Title: PSD95 versus Homer1 proximity proteomes in mouse hippocampal CA1 pyramidal neurons (1 to 298 of 597)

Two intrabody-TurboID probes were expressed in mouse CA1 pyramidal neurons. One binds endogenous PSD95, a scaffold that sits close to the postsynaptic membrane. The other binds Homer1, which lies deeper in the cytoplasmic face of the postsynaptic density. Comparing the proteins each probe biotinylates shows how excitatory postsynaptic components are arranged between these two layers.

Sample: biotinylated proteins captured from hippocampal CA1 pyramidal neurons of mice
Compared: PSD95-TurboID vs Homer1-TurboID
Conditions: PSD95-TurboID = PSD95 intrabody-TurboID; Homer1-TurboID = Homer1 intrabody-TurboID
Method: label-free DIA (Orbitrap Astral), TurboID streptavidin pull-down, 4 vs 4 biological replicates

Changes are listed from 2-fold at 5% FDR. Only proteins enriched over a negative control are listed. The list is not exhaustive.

Of 7497 proteins tested, 113 were higher and 484 lower in “PSD95-TurboID” than in “Homer1-TurboID”.

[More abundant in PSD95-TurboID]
Protein FAM163B (Fam163b); 13x
Leucine-rich repeat-containing protein 4B (Lrrc4b); 13x
Leucine-rich repeat-containing protein 4C (Lrrc4c); 12x
Protein shisa-7 (Shisa7); 11x
Leucine-rich repeat-containing protein 4 (Lrrc4); 11x
Proline-rich protein 7 (Prr7); 10x
Voltage-dependent calcium channel gamma-3 subunit (Cacng3); 9.9x
Carboxy-terminal domain RNA polymerase II polypeptide A small phosphatase 2 (Ctdsp2); 9.7x
Adhesion G protein-coupled receptor A1 (Adgra1); 8.4x
Neuropilin and tolloid-like protein 2 (Neto2); 8.1x
Inward rectifier potassium channel 4 (Kcnj4); 8x
Activity-regulated cytoskeleton-associated protein (Arc); 7.6x
Glutamate receptor ionotropic, kainate 2 (Grik2); 7.4x
Leucine-rich repeat transmembrane neuronal protein 2 (Lrrtm2); 7.4x
Voltage-dependent calcium channel gamma-8 subunit (Cacng8); 7.2x
Adhesion G protein-coupled receptor B2 (Adgrb2); 6.9x
ATP-sensitive inward rectifier potassium channel 12 (Kcnj12); 6.6x
Protein shisa-6 (Shisa6); 6.5x
SLIT and NTRK-like protein 4 (Slitrk4); 6.5x
Immunoglobulin-like domain-containing receptor 2 (Ildr2); 6.4x
NT-3 growth factor receptor (Ntrk3); 6.3x
Adherens junction-associated protein 1 (Ajap1); 6.1x
Leucine-rich repeat transmembrane neuronal protein 1 (Lrrtm1); 5.9x
Neuroligin-2 (Nlgn2); 5.8x
Docking protein 6 (Dok6); 5.7x
Leucine-rich repeat transmembrane neuronal protein 4 (Lrrtm4); 5.7x
Glutamate receptor ionotropic, delta-2 (Grid2); 5.6x
Vang-like protein 2 (Vangl2); 5.4x
Inward rectifier potassium channel 2 (Kcnj2); 5.3x
Neuroligin-1 (Nlgn1); 5.1x
Voltage-dependent calcium channel gamma-2 subunit (Cacng2); 5.1x
Glutamate receptor ionotropic, kainate 3 (Grik3); 5x
Disintegrin and metalloproteinase domain-containing protein 22 (Adam22); 5x
Glutamate receptor 2 (Gria2); 5x
Germ cell-specific gene 1-like protein (Gsg1l); 4.9x
Leucine-rich repeat transmembrane protein FLRT2 (Flrt2); 4.7x
Adhesion G protein-coupled receptor B1 (Adgrb1); 4.3x
Neuropilin and tolloid-like protein 1 (Neto1); 4.3x
Protein shisa-9 (Shisa9); 4.2x
CUB and sushi domain-containing protein 3 (Csmd3); 4.1x
SLIT and NTRK-like protein 5 (Slitrk5); 4x
Acid-sensing ion channel 1 (Asic1); 4x
Glutamate receptor 4 (Gria4); 4x
Usp31; 4x
PH and SEC7 domain-containing protein 1 (Psd); 3.8x
U7 snRNA-associated Sm-like protein LSm11 (Lsm11); 3.8x
Uncharacterized protein (B630019K06Rik); 3.8x
Dual specificity protein phosphatase 10 (Dusp10); 3.7x
Disks large homolog 4 (Dlg4); 3.7x
SLIT and NTRK-like protein 2 (Slitrk2); 3.6x
Gamma-aminobutyric acid receptor subunit alpha-1 (Gabra1); 3.6x
Adhesion G protein-coupled receptor A3 (Adgra3); 3.5x
Interleukin-1 receptor accessory protein-like 1 (Il1rapl1); 3.4x
Glutamate receptor ionotropic, NMDA 2B (Grin2b); 3.4x
Protein phosphatase 1 regulatory inhibitor subunit 16B (Ppp1r16b); 3.4x
Adhesion G protein-coupled receptor B3 (Adgrb3); 3.3x
Glutamate receptor 1 (Gria1); 3.3x
Phospholipid scramblase 3 (Plscr3); 3.2x
Potassium voltage-gated channel subfamily A member 2 (Kcna2); 3.2x
Protein phosphatase 1 regulatory subunit 29 (Elfn2); 3.1x
Glutamate receptor ionotropic, kainate 5 (Grik5); 3.1x
Protein cereblon (Crbn); 3x
Receptor tyrosine-protein kinase erbB-4 (Erbb4); 3x
Netrin receptor UNC5A (Unc5a); 3x
Band 4.1-like protein 4B (Epb41l4b); 2.9x
Glutamate receptor ionotropic, NMDA 2A (Grin2a); 2.8x
Gamma-aminobutyric acid receptor subunit alpha-3 (Gabra3); 2.8x
Immunoglobulin superfamily member 11 (Igsf11); 2.8x
Ankyrin repeat- and BTB/POZ domain-containing protein 3 (Abtb3); 2.7x
Glutamate receptor ionotropic, NMDA 1 (Grin1); 2.7x
Potassium voltage-gated channel subfamily A member 1 (Kcna1); 2.7x
Interleukin-1 receptor accessory protein (Il1rap); 2.7x
Vexin (Vxn); 2.7x
Inactive tyrosine-protein kinase transmembrane receptor ROR1 (Ror1); 2.7x
Palmitoyltransferase ZDHHC14 (Zdhhc14); 2.6x
Sprouty-related, EVH1 domain-containing protein 3 (Spred3); 2.6x
Gamma-aminobutyric acid receptor subunit alpha-5 (Gabra5); 2.6x
Protein FAM81A (Fam81a); 2.6x
Plakophilin-2 (Pkp2); 2.6x
Neuronal acetylcholine receptor subunit alpha-4 (Chrna4); 2.6x
5-hydroxytryptamine receptor 2A (Htr2a); 2.5x
Glutamate receptor 3 (Gria3); 2.5x
Glutamate receptor ionotropic, NMDA 2D (Grin2d); 2.5x
Glutamate receptor ionotropic, delta-1 (Grid1); 2.5x
Copine-8 (Cpne8); 2.5x
Voltage-dependent calcium channel gamma-7 subunit (Cacng7); 2.5x
Palmitoyltransferase ZDHHC8 (Zdhhc8); 2.5x
Calcium-binding protein 7 (Cabp7); 2.4x
Sphingosine-1-phosphate transporter SPNS2 (Spns2); 2.4x
Low-density lipoprotein receptor-related protein 1B (Lrp1b); 2.3x
Semaphorin-6B (Sema6b); 2.3x
Protein ELFN1 (Elfn1); 2.3x
E3 ubiquitin-protein ligase DTX4 (Dtx4); 2.2x
Sprouty-related, EVH1 domain-containing protein 2 (Spred2); 2.2x
Proline-rich transmembrane protein 1 (Prrt1); 2.2x
E3 ubiquitin-protein ligase NEURL1B (Neurl1b); 2.2x
SLIT and NTRK-like protein 3 (Slitrk3); 2.1x
Potassium voltage-gated channel subfamily A member 4 (Kcna4); 2.1x
Ankyrin repeat and SAM domain-containing protein 1A (Anks1a); 2.1x
Docking protein 4 (Dok4); 2.1x
VPS10 domain-containing receptor SorCS3 (Sorcs3); 2.1x
DnaJ homolog subfamily B member 5 (Dnajb5); 2.1x
Ras/Rap GTPase-activating protein SynGAP (Syngap1); 2.1x
Ankyrin repeat and sterile alpha motif domain-containing protein 1B (Anks1b); 2.1x
X-linked interleukin-1 receptor accessory protein-like 2 (Il1rapl2); 2.1x
E3 ubiquitin-protein ligase SMURF2 (Smurf2); 2x
Adhesion G protein-coupled receptor L2 (Adgrl2); 2x
Potassium voltage-gated channel subfamily A member 6 (Kcna6); 2x
Cytohesin-2 (Cyth2); 2x

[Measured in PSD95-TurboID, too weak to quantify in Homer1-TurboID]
Alpha-1B adrenergic receptor (Adra1b); 4/4 replicates
Pcdhb13; 4/4 replicates
Kcnk12; 4/4 replicates
Pcdhb17; 4/4 replicates

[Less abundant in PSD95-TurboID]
Homer protein homolog 3 (Homer3); 45x
Homer protein homolog 1 (Homer1); 30x
Spermatogenesis-associated protein 2-like protein (Spata2l); 24x
F-box/LRR-repeat protein 16 (Fbxl16); 17x
BTB/POZ domain-containing adapter for CUL3-mediated RhoA degradation protein 3 (Kctd10); 15x
Homer protein homolog 2 (Homer2); 14x
TANK-binding kinase 1-binding protein 1 (Tbkbp1); 14x
Neurabin-2 (Ppp1r9b); 11x
Ubiquitin carboxyl-terminal hydrolase CYLD (Cyld); 10x
Uncharacterized protein KIAA0232 (Kiaa0232); 9.9x
Serine/threonine-protein phosphatase 2A 55 kDa regulatory subunit B gamma isoform (Ppp2r2c); 9.4x
E3 ubiquitin-protein ligase TRIM37 (Trim37); 9.2x
Eukaryotic translation initiation factor 4E type 2 (Eif4e2); 9x
Ppp1r9a; 9x
SH3 and multiple ankyrin repeat domains protein 1 (Shank1); 8.4x
T-complex protein 1 subunit theta (Cct8); 8.2x
Fryl; 8x
Katanin-interacting protein (Katnip); 7.3x
Src substrate cortactin (Cttn); 6.9x
E3 ubiquitin-protein ligase Praja-2 (Pja2); 6.8x
Fas-binding factor 1 (Fbf1); 6.7x
Coiled-coil domain-containing protein 22 (Ccdc22); 6.4x
Protein enabled homolog (Enah); 6.2x
Arf-GAP with SH3 domain, ANK repeat and PH domain-containing protein 2 (Asap2); 6.1x
5-azacytidine-induced protein 2 (Azi2); 6.1x
Angiomotin (Amot); 6.1x
Golgin subfamily A member 3 (Golga3); 6x
WD repeat-containing protein 20 (Wdr20); 5.9x
Transportin-1 (Tnpo1); 5.9x
Signal-induced proliferation-associated 1-like protein 2 (Sipa1l2); 5.8x
Importin-7 (Ipo7); 5.8x
Importin-13 (Ipo13); 5.7x
GRB10-interacting GYF protein 1 (Gigyf1); 5.6x
RING finger protein unkempt homolog (Unk); 5.6x
Peroxisomal targeting signal 1 receptor (Pex5); 5.6x
Rho guanine nucleotide exchange factor 17 (Arhgef17); 5.6x
Kalirin (Kalrn); 5.4x
Non-homologous end joining factor IFFO1 (Iffo1); 5.4x
Metabotropic glutamate receptor 5 (Grm5); 5.4x
mRNA-decapping enzyme 1A (Dcp1a); 5.4x
ARF GTPase-activating protein GIT1 (Git1); 5.4x
Testis-specific gene 10 protein (Tsga10); 5.3x
Centrobin (Cntrob); 5.3x
Arf-GAP with SH3 domain, ANK repeat and PH domain-containing protein 1 (Asap1); 5.3x
Sorbin and SH3 domain-containing protein 1 (Sorbs1); 5.3x
CDK2-associated and cullin domain-containing protein 1 (Cacul1); 5.3x
Protein ecdysoneless homolog (Ecd); 5.3x
Centriole and centriolar satellite protein OFD1 (Ofd1); 5.2x
Neuron navigator 1 (Nav1); 5.2x
Ankyrin repeat and SAM domain-containing protein 3 (Anks3); 5.1x
Syntaxin-binding protein 4 (Stxbp4); 5.1x
F-box only protein 41 (Fbxo41); 5.1x
Melanoma-associated antigen D1 (Maged1); 5x
Rho GTPase-activating protein 44 (Arhgap44); 5x
Usp35; 5x
TGF-beta-activated kinase 1 and MAP3K7-binding protein 1 (Tab1); 5x
Trinucleotide repeat-containing gene 6B protein (Tnrc6b); 4.9x
GRB10-interacting GYF protein 2 (Gigyf2); 4.9x
Protein Daple (Ccdc88c); 4.9x
KN motif and ankyrin repeat domain-containing protein 3 (Kank3); 4.8x
Telomerase-binding protein EST1A (Smg6); 4.8x
SH3 and multiple ankyrin repeat domains protein 3 (Shank3); 4.8x
Centriolar satellite-associated tubulin polyglutamylase complex regulator 1 (Cstpp1); 4.7x
TRAF family member-associated NF-kappa-B activator (Tank); 4.7x
Ubiquitin carboxyl-terminal hydrolase 46 (Usp46); 4.7x
Tubulin polyglutamylase complex subunit 2 (Tpgs2); 4.6x
Tight junction protein 1 (Tjp1); 4.6x
Importin-4 (Ipo4); 4.5x
Vacuolar protein sorting-associated protein 37A (Vps37a); 4.5x
Protein WWC2 (Wwc2); 4.5x
Serine/threonine-protein kinase TBK1 (Tbk1); 4.4x
5'-3' exoribonuclease 1 (Xrn1); 4.4x
Trinucleotide repeat-containing gene 6C protein (Tnrc6c); 4.4x
General receptor for phosphoinositides 1-associated scaffold protein (Tamalin); 4.4x
Sec24b; 4.3x
RNA polymerase II-associated protein 3 (Rpap3); 4.3x
Eukaryotic translation initiation factor 4E transporter (Eif4enif1); 4.3x
E3 ubiquitin-protein ligase RNF31 (Rnf31); 4.2x
Dedicator of cytokinesis protein 7 (Dock7); 4.2x
Protein phosphatase 3 catalytic subunit alpha (Ppp3ca); 4.2x
F-box/WD repeat-containing protein 1A (Btrc); 4.2x
PAN2-PAN3 deadenylation complex subunit Pan3 (Pan3); 4.2x
RING finger protein 214 (Rnf214); 4.2x
Microtubule-associated serine/threonine-protein kinase 4 (Mast4); 4.2x
Nuclear pore glycoprotein p62 (Nup62); 4.2x
Probable ribonuclease ZC3H12C (Zc3h12c); 4.2x
VPS9 domain-containing protein 1 (Vps9d1); 4.2x
BTB/POZ domain-containing adapter for CUL3-mediated RhoA degradation protein 1 (Kctd13); 4.2x
SANT and BTB domain regulator of class switch recombination (Sanbr); 4.1x
Centrosomal protein of 120 kDa (Cep120); 4.1x
PEX5-related protein (Pex5l); 4.1x
SCY1-like protein 2 (Scyl2); 4.1x
Citron Rho-interacting kinase (Cit); 4.1x
Transforming growth factor beta-1-induced transcript 1 protein (Tgfb1i1); 4.1x
TBC1 domain family member 5 (Tbc1d5); 4.1x
APC membrane recruitment protein 3 (Amer3); 4x
Triple functional domain protein (Trio); 4x
Coiled-coil domain-containing protein 9 (Ccdc9); 4x
Zinc finger SWIM domain-containing protein 8 (Zswim8); 4x
SEC14 domain and spectrin repeat-containing protein 1 (Sestd1); 4x
Zinc finger CCHC domain-containing protein 14 (Zcchc14); 4x
DnaJ homolog subfamily C member 7 (Dnajc7); 4x
Protein bicaudal D homolog 2 (Bicd2); 4x
cAMP-regulated phosphoprotein 21 (Arpp21); 4x
Stromal membrane-associated protein 1 (Smap1); 3.9x
Arhgef11; 3.9x
Leucine-rich repeat-containing protein 45 (Lrrc45); 3.9x
Ras-specific guanine nucleotide-releasing factor 1 (Rasgrf1); 3.9x
Endophilin-A2 (Sh3gl1); 3.9x
Inactive tyrosine-protein kinase PRAG1 (Prag1); 3.9x
NF-kappa-B essential modulator (Ikbkg); 3.9x
DNA-directed RNA polymerase II subunit GRINL1A (Polr2m); 3.9x
Neb; 3.9x
Centrosomal protein of 85 kDa-like (Cep85l); 3.8x
Nucleoporin p58/p45 (Nup58); 3.8x
Katanin p60 ATPase-containing subunit A-like 1 (Katnal1); 3.8x
Rho GTPase-activating protein 27 (Arhgap27); 3.8x
Protein KIBRA (Wwc1); 3.8x
Protein arginine N-methyltransferase 9 (Prmt9); 3.8x
E3 ubiquitin-protein ligase Praja-1 (Pja1); 3.8x
Sorbin and SH3 domain-containing protein 2 (Sorbs2); 3.7x
Unconventional myosin-XVI (Myo16); 3.7x
Leucine zipper putative tumor suppressor 2 (Lzts2); 3.7x
Centrosomal protein of 164 kDa (Cep164); 3.7x
Phosphatidylinositol 4,5-bisphosphate 3-kinase catalytic subunit alpha isoform (Pik3ca); 3.7x
TNFAIP3-interacting protein 1 (Tnip1); 3.7x
Trinucleotide repeat-containing gene 6A protein (Tnrc6a); 3.7x
Latent-transforming growth factor beta-binding protein 4 (Ltbp4); 3.7x
Roquin-1 (Rc3h1); 3.7x
Breast cancer anti-estrogen resistance protein 1 (Bcar1); 3.7x
Probable helicase with zinc finger domain (Helz); 3.7x
Protein transport protein Sec16A (Sec16a); 3.7x
Centrosomal protein of 135 kDa (Cep135); 3.6x
E3 ubiquitin-protein ligase TRIM9 (Trim9); 3.6x
G-protein-signaling modulator 1 (Gpsm1); 3.6x
R3H domain-containing protein 2 (R3hdm2); 3.6x
Charged multivesicular body protein 7 (Chmp7); 3.6x
CD2-associated protein (Cd2ap); 3.6x
Nuclear pore complex protein Nup54 (Nup54); 3.6x
Tbc1d16; 3.6x
Zinc finger CCHC domain-containing protein 2 (Zcchc2); 3.5x
Arf-GAP domain and FG repeat-containing protein 1 (Agfg1); 3.5x
Oncostatin-M-specific receptor subunit beta (Osmr); 3.5x
N-terminal kinase-like protein (Scyl1); 3.5x
Rho guanine nucleotide exchange factor 18 (Arhgef18); 3.5x
Rho GTPase-activating protein 35 (Arhgap35); 3.5x
Coronin-7 (Coro7); 3.5x
Protein LTV1 homolog (Ltv1); 3.5x
Synemin (Synm); 3.5x
Nonsense-mediated mRNA decay factor SMG7 (Smg7); 3.5x
CCR4-NOT transcription complex subunit 4 (Cnot4); 3.5x
Tetratricopeptide repeat protein 9C (Ttc9c); 3.5x
Centlein (Cntln); 3.5x
E3 ubiquitin-protein ligase RNF34 (Rnf34); 3.5x
N-acetylaspartylglutamate synthase A (Rimkla); 3.4x
Myosin phosphatase Rho-interacting protein (Mprip); 3.4x
Zyxin (Zyx); 3.4x
Nuclear distribution protein nudE-like 1 (Ndel1); 3.4x
Rabenosyn-5 (Rbsn); 3.4x
Transportin-3 (Tnpo3); 3.4x
R3hdm1; 3.4x
EF-hand domain-containing protein D2 (Efhd2); 3.4x
Taperin (Tprn); 3.4x
E3 ubiquitin-protein ligase CBL (Cbl); 3.4x
Serine/threonine-protein phosphatase 2B catalytic subunit gamma isoform (Ppp3cc); 3.4x
Pumilio homolog 1 (Pum1); 3.4x
Enhancer of mRNA-decapping protein 3 (Edc3); 3.4x
Eukaryotic translation initiation factor 4 gamma 2 (Eif4g2); 3.4x
TGF-beta-activated kinase 1 and MAP3K7-binding protein 3 (Tab3); 3.4x
Stromal membrane-associated protein 2 (Smap2); 3.4x
Outer kinetochore KNL1 complex subunit ZWINT (Zwint); 3.3x
Centrosomal protein of 131 kDa (Cep131); 3.3x
Double zinc ribbon and ankyrin repeat-containing protein 1 (Dzank1); 3.3x
RasGAP-activating-like protein 1 (Rasal1); 3.3x
Actin filament-associated protein 1 (Afap1); 3.3x
Tetratricopeptide repeat protein 1 (Ttc1); 3.3x

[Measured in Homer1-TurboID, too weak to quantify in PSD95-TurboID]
E3 ubiquitin-protein ligase TRIM41 (Trim41); 4/4 replicates
CST complex subunit TEN1 (Ten1); 4/4 replicates
BTB/POZ domain-containing adapter for CUL3-mediated RhoA degradation protein 2 (Tnfaip1); 4/4 replicates
Huntingtin-associated protein 1 (Hap1); 4/4 replicates
Sult5a1; 4/4 replicates
Differentially expressed in FDCP 8 (Def8); 4/4 replicates
Proline and serine-rich protein 3 (Proser3); 4/4 replicates
Latent-transforming growth factor beta-binding protein 3 (Ltbp3); 4/4 replicates
IQ motif and ubiquitin-like domain-containing protein (Iqub); 4/4 replicates

PSD95 labelling favours membrane-proximal proteins: synaptic adhesion molecules (Lrrc4, Lrrc4b, Lrrc4c, Lrrtm1, Lrrtm2, Lrrtm4, Slitrk4), auxiliary subunits of AMPA and kainate receptors (Cacng3, Cacng8, Shisa6, Shisa7, Neto2) and the kainate receptor subunit Grik2. Homer1 labelling favours the deeper scaffold: Homer proteins, Shank1, the neurabins Ppp1r9a and Ppp1r9b, and cortactin. Proteins also had to be enriched over an untargeted TurboID control, but a few differences may still come from proteins that bind one intrabody rather than from their position in the synapse.